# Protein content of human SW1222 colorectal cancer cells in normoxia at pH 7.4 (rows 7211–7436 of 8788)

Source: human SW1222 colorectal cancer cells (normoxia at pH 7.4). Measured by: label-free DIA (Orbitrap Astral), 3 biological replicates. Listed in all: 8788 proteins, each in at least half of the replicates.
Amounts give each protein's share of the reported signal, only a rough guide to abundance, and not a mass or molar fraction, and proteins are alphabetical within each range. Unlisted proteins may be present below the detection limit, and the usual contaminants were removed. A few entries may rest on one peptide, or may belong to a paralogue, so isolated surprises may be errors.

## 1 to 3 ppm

| gene | description |
| --- | --- |
| AMZ2 | Archaemetzincin-2 |
| ANGEL1 | Protein angel homolog 1 |
| ANXA6 | Annexin A6 |
| AP4M1 | AP-4 complex subunit mu-1 |
| ARHGAP42 | Rho GTPase-activating protein 42 |
| ARHGEF28 | Rho guanine nucleotide exchange factor 28 |
| ARL14EP | ARL14 effector protein |
| ARL5B | ADP-ribosylation factor-like protein 5B |
| ASXL1 | Polycomb group protein ASXL1 |
| ATXN7L1 | Ataxin-7-like protein 1 |
| BCL2L15 | Bcl-2-like protein 15 |
| BMP7 | Bone morphogenetic protein 7 |
| BORCS7 | BLOC-1-related complex subunit 7 |
| BRME1 | Break repair meiotic recombinase recruitment factor 1 |
| C6orf89 | Bombesin receptor-activated protein C6orf89 |
| CABLES2 | CDK5 and ABL1 enzyme substrate 2 |
| CALB1 | Calbindin |
| CAMKMT | Calmodulin-lysine N-methyltransferase |
| CASP4 | Caspase-4 |
| CASP9 | Caspase-9 |
| CBLC | E3 ubiquitin-protein ligase CBL-C |
| CCDC18 | Coiled-coil domain-containing protein 18 |
| CCDC85B | Coiled-coil domain-containing protein 85B |
| CCL26 | C-C motif chemokine 26 |
| CCNYL1 | Cyclin-Y-like protein 1 |
| CENPP | Centromere protein P |
| CENPS | Centromere protein S |
| CEP128 | Centrosomal protein of 128 kDa |
| CEP295 | Centrosomal protein of 295 kDa |
| CEP57 | Centrosomal protein of 57 kDa |
| CHFR | E3 ubiquitin-protein ligase CHFR |
| CHPF | Chondroitin sulfate synthase 2 |
| CHTF8 | Chromosome transmission fidelity protein 8 homolog |
| COA1 | Cytochrome c oxidase assembly factor 1 homolog |
| COMMD7 | COMM domain-containing protein 7 |
| COX14 | Cytochrome c oxidase assembly protein COX14 |
| CPNE7 | Copine-7 |
| CSNK1G2 | Casein kinase I isoform gamma-2 |
| CUL7 | Cullin-7 |
| DMKN | Dermokine |
| DNAAF2 | Protein kintoun |
| DONSON | Protein downstream neighbor of Son |
| DOT1L | Histone-lysine N-methyltransferase, H3 lysine-79 specific |
| DPAGT1 | UDP-N-acetylglucosamine--dolichyl-phosphate N-acetylglucosaminephosphotransferase |
| DPH7 | Diphthine methyltransferase |
| DTL | Denticleless protein homolog |
| DUSP9 | Dual specificity protein phosphatase 9 |
| DXO | Decapping and exoribonuclease protein |
| DYNC2I1 | Cytoplasmic dynein 2 intermediate chain 1 |
| E2F3 | Transcription factor E2F3 |
| ECI2 | Enoyl-CoA delta isomerase 2 |
| EIF1B | Eukaryotic translation initiation factor 1b |
| EPOP | Elongin BC and Polycomb repressive complex 2-associated protein |
| ERCC1 | DNA excision repair protein ERCC-1 |
| ERCC4 | DNA repair endonuclease XPF |
| ERICH1 | Glutamate-rich protein 1 |
| FAM114A1 | Protein NOXP20 |
| FAM200C | Protein FAM200C |
| FAM241A | Uncharacterized protein FAM241A |
| FAM53B | Protein FAM53B |
| FANCB | Fanconi anemia group B protein |
| FASTKD3 | FAST kinase domain-containing protein 3, mitochondrial |
| FOSL2 | Fos-related antigen 2 |
| FOXC1 | Forkhead box protein C1 |
| FRMD5 | FERM domain-containing protein 5 |
| GAB2 | GRB2-associated-binding protein 2 |
| GALNT11 | Polypeptide N-acetylgalactosaminyltransferase 11 |
| GALNT5 | Polypeptide N-acetylgalactosaminyltransferase 5 |
| GCAT | 2-amino-3-ketobutyrate coenzyme A ligase, mitochondrial |
| GOLM1 | Golgi membrane protein 1 |
| GPAM | Glycerol-3-phosphate acyltransferase 1, mitochondrial |
| GPR108 | Protein GPR108 |
| GTF2H1 | General transcription factor IIH subunit 1 |
| GTPBP2 | GTP-binding protein 2 |
| HAUS2 | HAUS augmin-like complex subunit 2 |
| HES1 | Transcription factor HES-1 |
| HIGD2A | HIG1 domain family member 2A, mitochondrial |
| HNRNPA1L2 | Heterogeneous nuclear ribonucleoprotein A1-like 2 |
| HPGD | 15-hydroxyprostaglandin dehydrogenase [NAD(+)] |
| HSF2 | Heat shock factor protein 2 |
| IFT122 | Intraflagellar transport protein 122 homolog |
| IFT52 | Intraflagellar transport protein 52 homolog |
| IFT57 | Intraflagellar transport protein 57 homolog |
| IGFBP5 | Insulin-like growth factor-binding protein 5 |
| IGSF3 | Immunoglobulin superfamily member 3 |
| IMPACT | Protein IMPACT |
| INPP5B | Type II inositol 1,4,5-trisphosphate 5-phosphatase |
| INSR | Insulin receptor |
| INVS | Inversin |
| ITGB7 | Integrin beta-7 |
| JMJD8 | JmjC domain-containing protein 8 |
| JUND | Transcription factor JunD |
| KAT14 | Cysteine-rich protein 2-binding protein |
| KAT5 | Histone acetyltransferase KAT5 |
| KCTD10 | BTB/POZ domain-containing adapter for CUL3-mediated RhoA degradation protein 3 |
| KDM5B | Lysine-specific demethylase 5B |
| KLC3 | Kinesin light chain 3 |
| KLHL12 | Kelch-like protein 12 |
| KLHL18 | Kelch-like protein 18 |
| KLHL26 | Kelch-like protein 26 |
| KLK14 | Kallikrein-14 |
| KXD1 | KxDL motif-containing protein 1 |
| LRCH1 | Leucine-rich repeat and calponin homology domain-containing protein 1 |
| LYRM1 | LYR motif-containing protein 1 |
| MAB21L4 | Protein mab-21-like 4 |
| MADD | MAP kinase-activating death domain protein |
| MBLAC1 | Metallo-beta-lactamase domain-containing protein 1 |
| MFSD5 | Molybdate-anion transporter |
| MLPH | Melanophilin |
| MMADHC | Cobalamin trafficking protein CblD |
| MOB3A | MOB kinase activator 3A |
| MPND | MPN domain-containing protein |
| MROH1 | Maestro heat-like repeat-containing protein family member 1 |
| MRPL42 | Large ribosomal subunit protein mL42 |
| MRTFA | Myocardin-related transcription factor A |
| MSL1 | Male-specific lethal 1 homolog |
| MSN | Moesin |
| MT3 | Metallothionein-3 |
| MYZAP | Myocardial zonula adherens protein |
| NAA40 | N-alpha-acetyltransferase 40 |
| NAV2 | Neuron navigator 2 |
| NFKBIL1 | NF-kappa-B inhibitor-like protein 1 |
| NMI | N-myc-interactor |
| NTAQ1 | Protein N-terminal glutamine amidohydrolase |
| ODC1 | Ornithine decarboxylase |
| PARD6A | Partitioning defective 6 homolog alpha |
| PBLD | Phenazine biosynthesis-like domain-containing protein |
| PCDH19 | Protocadherin-19 |
| PCGF1 | Polycomb group RING finger protein 1 |
| PHAF1 | Phagosome assembly factor 1 |
| PI4K2B | Phosphatidylinositol 4-kinase type 2-beta |
| PITPNC1 | Cytoplasmic phosphatidylinositol transfer protein 1 |
| PLD2 | Phospholipase D2 |
| PLLP | Plasmolipin |
| POT1 | Protection of telomeres protein 1 |
| PPP1R16A | Protein phosphatase 1 regulatory subunit 16A |
| PPTC7 | Protein phosphatase PTC7 homolog |
| PRELID1 | PRELI domain-containing protein 1, mitochondrial |
| PRKCZ | Protein kinase C zeta type |
| PTDSS2 | Phosphatidylserine synthase 2 |
| PWWP2A | PWWP domain-containing protein 2A |
| PWWP3A | PWWP domain-containing DNA repair factor 3A |
| QSER1 | Glutamine and serine-rich protein 1 |
| RAB12 | Ras-related protein Rab-12 |
| RAB28 | Ras-related protein Rab-28 |
| RALB | Ras-related protein Ral-B |
| RBM48 | RNA-binding protein 48 |
| REPS2 | RalBP1-associated Eps domain-containing protein 2 |
| RHOD | Rho-related GTP-binding protein RhoD |
| RLIM | E3 ubiquitin-protein ligase RLIM |
| RNF216 | E3 ubiquitin-protein ligase RNF216 |
| RUNDC1 | RUN domain-containing protein 1 |
| SEMA4G | Semaphorin-4G |
| SENP7 | Sentrin-specific protease 7 |
| SERPINB9 | Serpin B9 |
| SGO2 | Shugoshin 2 |
| SHQ1 | Protein SHQ1 homolog |
| SIKE1 | Suppressor of IKBKE 1 |
| SLC12A6 | Solute carrier family 12 member 6 |
| SLC16A3 | Monocarboxylate transporter 4 |
| SLC25A25 | Mitochondrial adenyl nucleotide antiporter SLC25A25 |
| SLC25A35 | Solute carrier family 25 member 35 |
| SLC26A2 | Sulfate transporter |
| SLC30A5 | Proton-coupled zinc antiporter SLC30A5 |
| SLC39A7 | Zinc transporter SLC39A7 |
| SLC66A3 | Solute carrier family 66 member 3 |
| SMPDL3A | Cyclic GMP-AMP phosphodiesterase SMPDL3A |
| SNAPC1 | snRNA-activating protein complex subunit 1 |
| SPRY1 | Protein sprouty homolog 1 |
| SSX2IP | Afadin- and alpha-actinin-binding protein |
| STING1 | Stimulator of interferon genes protein |
| STK11IP | Serine/threonine-protein kinase 11-interacting protein |
| STK17B | Serine/threonine-protein kinase 17B |
| SYT7 | Synaptotagmin-7 |
| TAPT1 | Transmembrane anterior posterior transformation protein 1 homolog |
| TCEANC2 | Transcription elongation factor A N-terminal and central domain-containing protein 2 |
| TCF19 | Transcription factor 19 |
| TECPR2 | Tectonin beta-propeller repeat-containing protein 2 |
| TGFBR3 | Transforming growth factor beta receptor type 3 |
| TGOLN2 | Trans-Golgi network integral membrane protein 2 |
| THUMPD2 | U6 snRNA (guanine-N(2))-methyltransferase THUMPD2 |
| TICAM1 | TIR domain-containing adapter molecule 1 |
| TIMM17A | Mitochondrial import inner membrane translocase subunit Tim17-A |
| TMC5 | Transmembrane channel-like protein 5 |
| TMCO6 | Transmembrane and coiled-coil domain-containing protein 6 |
| TMEM126B | Complex I assembly factor TMEM126B, mitochondrial |
| TMEM248 | Transmembrane protein 248 |
| TMEM39B | Transmembrane protein 39B |
| TNFRSF10B | Tumor necrosis factor receptor superfamily member 10B |
| TP73 | Tumor protein p73 |
| TPP1 | Tripeptidyl-peptidase 1 |
| TRABD2A | Metalloprotease TIKI1 |
| TRMO | tRNA (adenine(37)-N6)-methyltransferase |
| TRNAU1AP | tRNA selenocysteine 1-associated protein 1 |
| TRPC4AP | Short transient receptor potential channel 4-associated protein |
| TSPO | Translocator protein |
| TSTD2 | Thiosulfate sulfurtransferase/rhodanese-like domain-containing protein 2 |
| TTC33 | Tetratricopeptide repeat protein 33 |
| TTPAL | Alpha-tocopherol transfer protein-like |
| TTYH3 | Protein tweety homolog 3 |
| TUBD1 | Tubulin delta chain |
| TUBGCP5 | Gamma-tubulin complex component 5 |
| TXNDC16 | Thioredoxin domain-containing protein 16 |
| TYW3 | tRNA wybutosine-synthesizing protein 3 homolog |
| UBXN2A | UBX domain-containing protein 2A |
| UPF3A | Regulator of nonsense transcripts 3A |
| USP37 | Ubiquitin carboxyl-terminal hydrolase 37 |
| USP40 | Ubiquitin carboxyl-terminal hydrolase 40 |
| VAV3 | Guanine nucleotide exchange factor VAV3 |
| VSIG10 | V-set and immunoglobulin domain-containing protein 10 |
| WDR7 | WD repeat-containing protein 7 |
| WHAMM | WASP homolog-associated protein with actin, membranes and microtubules |
| ZCCHC4 | rRNA N(6)-adenosine-methyltransferase ZCCHC4 |
| ZFP1 | Zinc finger protein 1 homolog |
| ZFP64 | Zinc finger protein 64 |
| ZFYVE26 | Zinc finger FYVE domain-containing protein 26 |
| ZNF131 | Zinc finger protein 131 |
| ZNF142 | Zinc finger protein 142 |
| ZNF189 | Zinc finger protein 189 |
| ZNF3 | Zinc finger protein 3 |
| ZNF358 | Zinc finger protein 358 |
| ZNF526 | Zinc finger protein 526 |
| ZNF580 | Zinc finger protein 580 |
| ZNF865 | Zinc finger protein 865 |
| ZNRF3 | E3 ubiquitin-protein ligase ZNRF3 |
| ZSWIM8 | Zinc finger SWIM domain-containing protein 8 |